# Proteins captured by the HDAC6-binding DARPin F10 versus a non-binding control DARPin in human cells (GFP-trap pull-down)

DARPins (designed ankyrin repeat proteins) are small engineered binding proteins. F10 was selected to bind HDAC6, a mainly cytoplasmic class IIb deacetylase that acts on substrates such as tubulin and HSP90. Both F10 and a control DARPin that binds nothing were expressed as GFP fusions in cultured human cells and captured with anti-GFP beads, so proteins enriched with F10 are candidate direct or indirect partners of the DARPin.

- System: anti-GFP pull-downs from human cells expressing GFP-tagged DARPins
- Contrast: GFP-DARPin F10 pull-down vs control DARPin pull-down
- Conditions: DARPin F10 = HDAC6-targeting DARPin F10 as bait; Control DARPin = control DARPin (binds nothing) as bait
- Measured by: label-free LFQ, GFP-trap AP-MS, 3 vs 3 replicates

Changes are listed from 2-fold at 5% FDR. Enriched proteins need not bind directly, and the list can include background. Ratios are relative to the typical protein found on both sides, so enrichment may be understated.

Of 143 proteins tested, 5 were enriched.

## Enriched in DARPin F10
{"Symbol": "HDAC6", "Protein id": "Q9UBN7", "Description": "Protein deacetylase HDAC6", "Factor": "17-fold", "Consistent replicates": "3/3"}

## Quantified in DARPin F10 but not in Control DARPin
{"Gene": "PSMD10", "Protein id": "O75832", "Name": "26S proteasome non-ATPase regulatory subunit 10", "Replicates detected": "3/3"}
{"Gene": "KHDRBS1", "Protein id": "Q07666", "Name": "KH domain-containing, RNA-binding, signal transduction-associated protein 1", "Replicates detected": "3/3"}
{"Gene": "SUMO4/SUMO2/SUMO3", "Protein id": "Q6EEV6", "Name": "Small ubiquitin-related modifier 4", "Replicates detected": "3/3"}
{"Gene": "SEC16A", "Protein id": "O15027", "Name": "Protein transport protein Sec16A", "Replicates detected": "3/3"}

HDAC6 is strongly enriched with F10, consistent with the DARPin binding its intended target. PSMD10, KHDRBS1, SUMO2/3 and SEC16A were detected only with F10; they may be contacted through HDAC6 rather than by the DARPin directly. These values reflect what co-purified with the bait, not how abundant each protein is in the cells.